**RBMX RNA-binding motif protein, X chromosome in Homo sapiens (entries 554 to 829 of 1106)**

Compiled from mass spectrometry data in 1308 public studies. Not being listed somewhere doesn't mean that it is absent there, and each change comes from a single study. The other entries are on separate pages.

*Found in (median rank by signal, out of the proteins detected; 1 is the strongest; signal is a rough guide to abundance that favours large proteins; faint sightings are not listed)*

blood serum  #380 of 1300 (1 study)
bronchial epithelial cells  #760 of 5500 (1 study)
bronchial epithelial cells (Homo sapiens with Severe acute respiratory syndrome coronavirus 2)  #760 of 5400 (1 study)
HCA2 fibroblasts  #460 of 2000 (1 study)
RERF-LC-KJ cells  #600 of 3300 (1 study)
fibroblastic foci  #470 of 2000 (2 studies, 460 to 470)
pancreatic duct-like organoids  #750 of 5200 (2 studies, 450 to 1100)
differentiated neurons  #600 of 3200 (1 study)
mature scar  #400 of 1400 (1 study)
glioblastoma stem cells  #570 of 2900 (2 studies, 72 to 1100)
bronchial epithelial cells (Homo sapiens with Severe acute respiratory syndrome-related coronavirus)  #780 of 5400 (1 study)
bone marrow mesenchymal stromal cells  #740 of 4800 (2 studies, 630 to 860)
HGEK-16 gingival keratinocytes  #600 of 3100 (1 study)
fibroblasts  #810 of 5700 (6 studies, 340 to 1200)
tubulointerstitium  #390 of 1300 (1 study)
meibomian gland carcinoma cells  #660 of 3800 (1 study)
lung alveoli  #440 of 1700 (1 study)
paraganglioma  #640 of 3500 (1 study)
HGEK-16 gingival keratinocytes (Homo sapiens with Aggregatibacter actinomycetemcomitans)  #630 of 3300 (1 study)
brain  #730 of 4500 (4 studies, 150 to 1300)
tumor-associated macrophages  #750 of 4700 (2 studies, 150 to 1400)
bone marrow mesenchymal stem cells  #820 of 5500 (2 studies, 530 to 1100)
NB4 cells  #780 of 4900 (2 studies, 230 to 1300)
bladder cancer cell lines  #790 of 4900 (1 study)
skin tumor  #260 of 530 (1 study)
Tig120 fibroblasts  #670 of 3500 (1 study)
glomerulus  #460 of 1700 (4 studies, 290 to 2000)
colon submucosa/wall  #630 of 3000 (1 study)
neutrophils  #630 of 3100 (4 studies, 270 to 1100)
pleura  #860 of 5500 (1 study)
granulosa cells  #680 of 3400 (3 studies, 220 to 1400)
cardiac fibroblasts  #570 of 2400 (1 study)
lymphoblastoid cells  #700 of 3600 (2 studies, 370 to 1000)
fibroblasts (Homo sapiens with Human betaherpesvirus 5)  #970 of 6900 (1 study)
giant cell tumor of bone cells  #980 of 7000 (1 study)
anus  #590 of 2600 (1 study)
MDA-MB-436 cells  #480 of 1600 (1 study)
aortic smooth muscle cells  #860 of 5300 (1 study)
iPSC-derived midbrain dopaminergic neurons  #990 of 6800 (2 studies, 340 to 1600)
interventricular septum  #890 of 5400 (1 study)
gingival fibroblasts (Homo sapiens with Human alphaherpesvirus 1)  #870 of 5200 (1 study)
HepAD38 cells  #800 of 4400 (1 study)
HK-2 cells  #830 of 4600 (2 studies, 760 to 900)
HepaRG cells  #570 of 2200 (1 study)
KURAMOCHI cells  #870 of 5100 (1 study)
dermal interstitial fluid  #440 of 1300 (1 study)
skin organoid epidermis  #1000 of 7100 (1 study)
induced hepatocytes  #950 of 5900 (1 study)
esophageal epithelium  #630 of 2500 (1 study)
naive pluripotent stem cells  #830 of 4300 (1 study)
ileum  #770 of 3500 (1 study)
ovarian clear cell carcinoma cells  #1000 of 6100 (1 study)
cerebellum  #770 of 3500 (4 studies, 440 to 1500)
lung microvascular endothelial cells  #880 of 4600 (1 study)
thoracic aorta  #1100 of 6800 (1 study)
trophoblast stem cells  #860 of 4400 (1 study)
mammary xenograft tumor (Homo sapiens with Mus musculus)  #1200 of 8100 (1 study)
alveoli  #490 of 1400 (1 study)
Hep3B2.1-7 cells  #1100 of 6600 (1 study)
blastocyst  #1000 of 5800 (1 study)
fibroblasts (Homo sapiens with human cytomegalovirus)  #1100 of 6600 (1 study)
right atrial appendage  #860 of 3900 (1 study)
HCT-15 cells  #1100 of 5900 (2 studies, 350 to 1800)
carotid artery  #640 of 2200 (1 study)
subcutaneous adipose tissue  #860 of 3900 (2 studies, 760 to 960)
prefrontal cortex  #980 of 5100 (2 studies, 640 to 1300)
CaOV3 cells  #980 of 5000 (1 study)
right atrium  #1000 of 5200 (2 studies)
THP-1 macrophages (Homo sapiens with Vaccinia virus)  #1200 of 7200 (1 study)
medulla oblongata  #760 of 2900 (1 study)
follicular fluid  #440 of 980 (1 study)
intestine  #690 of 2400 (2 studies, 530 to 850)
RC-K8 cells  #1300 of 7800 (1 study)
HGEK-16 gingival keratinocytes (Homo sapiens with Aggregatibacter aphrophilus)  #820 of 3300 (1 study)
HGEK-16 gingival keratinocytes (Homo sapiens with Aggregatibacter aphrophilus with Aggregatibacter actinomycetemcomitans)  #830 of 3300 (1 study)
hepatocytes  #880 of 3500 (7 studies, 670 to 1100)
Patu-T cells  #780 of 2800 (1 study)
seminal vesicle  #630 of 1800 (1 study)
cerebral cortex  #1000 of 4700 (4 studies, 930 to 1500)
exocrine pancreas parenchyma  #740 of 2500 (1 study)
chorionic villi  #500 of 1100 (2 studies, 440 to 570)
SNU-423 cells  #1200 of 6600 (1 study)
iPSC-derived cortical neurons  #1100 of 5500 (2 studies, 170 to 2100)
olfactory neuroepithelial cells  #840 of 2900 (1 study)
cultured adipocytes  #1200 of 6000 (1 study)
NCI-H292 cells  #700 of 2000 (1 study)
dental pulp stem cells  #1000 of 4400 (1 study)
bronchoalveolar lavage fluid  #690 of 2000 (3 studies, 640 to 1600)
liver  #1100 of 4700 (20 studies, middle half 710 to 1500)
temporal lobe  #970 of 3800 (1 study)
occipital cortex  #980 of 3800 (1 study)
left atrium  #1200 of 5300 (1 study)
THP-1 cells (Homo sapiens with Mycobacterium marinum)  #880 of 3100 (1 study)
OCI-Ly1 cells  #1400 of 7900 (1 study)
MCF7 and T47D cells  #1400 of 7400 (1 study)
motor cortex  #920 of 3000 (1 study)
gingival crevicular fluid (Homo sapiens with microbial community)  #830 of 2500 (1 study)
retina  #1100 of 4100 (2 studies, 620 to 1500)
mitral valve  #920 of 3000 (1 study)
hippocampus  #1100 of 4200 (3 studies, 760 to 2000)
glioblastoma cells  #1000 of 3600 (7 studies, 190 to 1400)
SU-DIPGXIII cells  #870 of 2600 (1 study)
white matter  #1000 of 3600 (3 studies, 800 to 1600)
gastric tumor tissue  #670 of 1500 (1 study)
embryo  #600 of 1200 (1 study)
endometrial organoids  #570 of 1100 (1 study)
maternal-fetal contact region  #610 of 1200 (1 study)
NB1 cells  #1600 of 8300 (2 studies, 380 to 2800)
HaCaT cells (Homo sapiens with Human alphaherpesvirus 1)  #1300 of 5800 (1 study)
CHME3 cells  #1100 of 3800 (1 study)
visceral adipose tissue  #780 of 1900 (2 studies, 750 to 820)
heart  #1100 of 3500 (4 studies, 270 to 1300)
HCC1937 cells  #1100 of 4100 (1 study)
premotor cortex  #1100 of 3700 (1 study)
Caco-2 cells  #1400 of 6000 (4 studies, 530 to 4400)
A673 cells  #1400 of 5900 (2 studies, 620 to 2200)
frontal cortex  #1100 of 3700 (5 studies, 290 to 2100)
olfactory bulb  #1000 of 3000 (2 studies, 580 to 1400)
parietal cortex  #1100 of 3700 (1 study)
lung tumor  #1400 of 5700 (4 studies, 360 to 4400)
H292 cells  #760 of 1700 (1 study)
stratum corneum  #1100 of 3500 (1 study)
pancreatic stroma  #840 of 2000 (1 study)
pancreatic stellate cells  #1200 of 4200 (1 study)
temporal cortex  #1400 of 5300 (1 study)
SCaBER cells  #1400 of 5400 (1 study)
1BR3-hTERT cells  #1700 of 7400 (1 study)
infrarenal aorta  #940 of 2300 (1 study)
retinal pigment epithelium  #1600 of 7100 (1 study)
carotid atherosclerotic plaque  #780 of 1600 (1 study)
coronary artery  #580 of 880 (1 study)
internal thoracic artery endothelial cells  #1100 of 3000 (1 study)
meningioma  #900 of 2100 (1 study)
uterosacral ligament  #580 of 870 (1 study)
lymph node perfusate  #750 of 1500 (1 study)
cervical squamous cell carcinoma cells  #1600 of 6300 (1 study)
perirhinal cortex  #1400 of 4900 (1 study)
skeletal muscle  #1100 of 2700 (11 studies, middle half 920 to 1200)
primary hepatocytes  #1500 of 5400 (2 studies, 1100 to 1900)
mammary gland  #630 of 950 (1 study)
hepatocyte spheroids  #1200 of 3200 (3 studies, 660 to 1200)
SNU-C5 cells (Homo sapiens with Escherichia coli)  #2000 of 9100 (1 study)
SNU-C5 cells  #1800 of 8000 (1 study)
gastric tumor stroma  #820 of 1500 (1 study)
osteoblasts  #1700 of 7100 (1 study)
ocular surface  #830 of 1600 (1 study)
differentiated neural progenitor cells  #1600 of 5900 (1 study)
left ventricle  #1600 of 5000 (3 studies, 1100 to 1900)
KM12SM cells  #1800 of 6700 (1 study)
colon mucosa  #1300 of 3300 (3 studies, 500 to 1700)
CHP-212 cells  #980 of 1900 (1 study)
heart left ventricle  #1700 of 5500 (3 studies, 1500 to 2100)
drain fluid  #880 of 1500 (1 study)
intestinal epithelial cell monolayers  #1700 of 5500 (1 study)
iPSC-derived neuronal cells  #2100 of 7600 (1 study)
3D bone model  #1400 of 3300 (1 study)
spleen  #1400 of 3200 (1 study)
LN-229 cells  #1300 of 2900 (1 study)
stem cell-derived cardiomyocyte aggregates  #1600 of 4000 (1 study)
substantia nigra  #1800 of 5000 (2 studies, 1400 to 2100)
muscle-tendon tissue  #1400 of 3000 (1 study)
LX-2 cells  #2200 of 7300 (2 studies, 1500 to 2800)
KM12C cells  #2100 of 6800 (1 study)
skeletal muscle fibers  #1300 of 2400 (2 studies, 990 to 1600)
92-1 cells  #1400 of 2900 (1 study)
soleus muscle  #2000 of 5800 (1 study)
tumor interstitial fluid  #1300 of 2200 (1 study)
thrombus  #1300 of 2300 (1 study)
UPMD2 cells  #1600 of 3200 (1 study)
myocardium  #1500 of 2800 (1 study)
SaOS-2 cells  #2400 of 7000 (1 study)
HFFF-TERT fibroblasts (Homo sapiens with human cytomegalovirus)  #2300 of 5800 (1 study)
PANC-1 and stellate cell co-culture  #1400 of 2000 (1 study)
mesangial cells  #2700 of 6800 (1 study)
CA1 region of hippocampus  #2400 of 5300 (1 study)
meninges  #1700 of 2400 (1 study)
germinal vesicle oocytes  #2600 of 6000 (1 study)
HEK293A cells  #2300 of 4400 (1 study)
tear fluid  #2000 of 3200 (2 studies, 1700 to 2300)
2-cell embryo  #2800 of 6100 (1 study)
brainstem  #2300 of 4000 (1 study)
entorhinal cortex  #2500 of 4800 (1 study)
adipocytes  #2300 of 3700 (2 studies, 2100 to 2600)
bone marrow stromal stem cells  #2400 of 3700 (1 study)
K029A cells  #3900 of 6600 (1 study)
synovial membrane  #4100 of 7000 (1 study)
placenta barrier model  #4200 of 7000 (1 study)

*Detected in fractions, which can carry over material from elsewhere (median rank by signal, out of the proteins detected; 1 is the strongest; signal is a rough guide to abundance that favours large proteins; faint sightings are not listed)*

HEK293 cells, exported nanoparticle-condensate complexes  #19 of 2500 (1 study)
HEK293F cells, nucleus  #28 of 5100 (1 study)
HEK293 cells, nucleoplasm  #33 of 3400 (1 study)
HEK293T cells, polyG inclusions  #13 of 520 (1 study)
kidney organoids, extracellular matrix  #35 of 3500 (1 study)
H1299 cells, nuclear inclusions  #38 of 3300 (1 study)
KBM-7 cells, chromatin  #39 of 3200 (1 study)
HEK293 cells, Sarkosyl-soluble fraction  #40 of 3300 (1 study)
MDA-MB-231 cells, nucleus  #61 of 4600 (1 study)
HAP1 cells, nucleus  #45 of 2400 (1 study)
engineered vascular tissue, ECM-enriched extract (guanidine)  #100 of 7800 (1 study)
fibroblasts, nucleus (Homo sapiens with Murine respirovirus)  #120 of 6600 (1 study)
HEK293T cells, FUS droplets  #72 of 2400 (1 study)
dermal fibroblasts, extracellular matrix  #56 of 1400 (1 study)
KU812 cells, RNA-binding proteome  #61 of 1400 (1 study)
fibroblasts, nucleus  #140 of 6600 (1 study)
SU-DHL-5 cells, chromatin  #99 of 3400 (1 study)
coronary artery endothelial cells, nucleus  #58 of 1200 (1 study)
RPE-1 cells, cell-derived extracellular matrix  #62 of 1200 (1 study)
IMR-90 cells, insoluble fraction  #160 of 7300 (1 study)
breast cancer cell lines, culture medium  #70 of 1500 (1 study)
LS1034 cells, culture medium  #140 of 5700 (1 study)
rhabdomyosarcoma cells, membranes  #130 of 4500 (1 study)
K562 cells, lysosomal insoluble fraction  #120 of 3600 (1 study)
HEK293T cells, microsomes  #160 of 6400 (1 study)
breast cancer bone metastatic cells, Dact1 condensates  #70 of 1100 (1 study)
naive pluripotent stem cells, chromatin  #160 of 5600 (1 study)
glioblastoma cells, mitochondria-associated membranes  #190 of 7500 (1 study)
kidney organoids, cellular fraction  #140 of 4100 (1 study)
BLaER1 cells, chromatin  #160 of 4800 (1 study)
stomach, ultrafiltrate below 10 kDa  #99 of 1700 (1 study)
fetal cortex cerebroids, soluble ECM fraction  #130 of 2800 (1 study)
HD-MB03 cells, nucleus  #120 of 2200 (1 study)
RPE1 cells, DNA-protein cross-links  #140 of 2200 (1 study)
H522 cells, culture medium  #100 of 1300 (1 study)
HL-60 cells, nucleus  #120 of 1600 (2 studies, 31 to 210)
NCCIT cells, membranes  #180 of 3400 (1 study)
SH-SY5Y cells, extracellular neuromelanin-like granules  #130 of 1900 (1 study)
NCI-H358 tumoroids, extracellular matrix extract  #160 of 2500 (1 study)
iPSC-derived astrocytes, culture medium  #180 of 3100 (1 study)
induced pluripotent stem cells, culture medium  #130 of 1600 (1 study)
HCT116 cells, culture medium  #160 of 2400 (1 study)
fetal cortex cerebroids, cellular CHAPS-soluble fraction  #180 of 2700 (1 study)
H1975 cells, culture medium  #120 of 1200 (1 study)
LoVo cells, culture medium  #160 of 2100 (1 study)
SW480 cells, culture medium  #220 of 3700 (2 studies, 190 to 250)
H2228 cells, culture medium  #140 of 1300 (1 study)
HT-29 cells, culture medium  #180 of 2200 (1 study)
MCF7 cells, cytosol  #110 of 810 (1 study)
U2OS cells, SDS-insoluble fraction  #130 of 1000 (1 study)
colorectal cancer cell lines, culture medium  #260 of 4100 (1 study)
HEK293T cells, SDS-insoluble fraction  #70 of 280 (1 study)
Kelly cells, culture medium  #110 of 690 (1 study)
COLO 205 cells, culture medium  #200 of 2200 (1 study)
HEK293 cells, chromatin  #290 of 4500 (1 study)
PNT2 cells, membranes  #240 of 3000 (1 study)
HEK293F cells, sucrose cushion pellet  #200 of 2000 (1 study)
THP-1 cells, culture medium  #200 of 2000 (1 study)
SK-BR-3 cells, membranes  #230 of 2500 (1 study)
MIA PaCa-2 cells, culture medium  #240 of 2600 (1 study)
MEG-01 cells, secretome  #240 of 2300 (1 study)
H1703 cells, culture medium  #160 of 1100 (1 study)
U2OS cells, microtubule-enriched residue  #260 of 2800 (1 study)
Huh7 cells, nucleus  #320 of 4200 (1 study)
KG-1a cells, SMA-resistant membranes  #260 of 2700 (1 study)
H1650 cells, culture medium  #140 of 730 (1 study)
KM12L4a cells, culture medium  #270 of 2700 (1 study)
THP-1 macrophages, culture medium  #140 of 700 (2 studies, 130 to 160)
NCI-H2081 cells, culture medium  #200 of 1400 (1 study)
HCT116 cells, nucleoli  #170 of 970 (1 study)
HCT116 cells, nucleus  #330 of 3500 (3 studies, 140 to 350)
RPE1 cells, chromatin  #380 of 4600 (1 study)
HEK293 cells, culture medium  #290 of 2500 (1 study)
SW1573 cells, culture medium  #180 of 970 (1 study)
HCC4018 cells, culture medium  #230 of 1500 (1 study)
tumoroids, culture medium  #160 of 760 (1 study)
cerebral cortex, sarkosyl-insoluble fraction  #260 of 1800 (1 study)
NB-19 cells, culture medium  #170 of 750 (1 study)
pancreatic ductal adenocarcinoma cells, secretome  #340 of 3100 (1 study)
HaCaT cells, culture medium  #220 of 1300 (1 study)
3D bone model, culture medium  #300 of 2300 (1 study)
cerebral cortex, microvessels  #500 of 6100 (1 study)
HBEC34-KT cells, culture medium  #240 of 1400 (1 study)
Caco-2 cells, culture medium  #300 of 2100 (2 studies, 270 to 340)
brain microvascular endothelial cells, culture medium  #300 of 1700 (1 study)
K562 cells, NP-40-soluble fraction  #540 of 5400 (1 study)
BxPC-3 cells, culture medium  #370 of 2600 (1 study)
lung cancer cell lines, culture medium  #470 of 4100 (1 study)
MCF7 cells, extracellular vesicles  #380 of 2600 (1 study)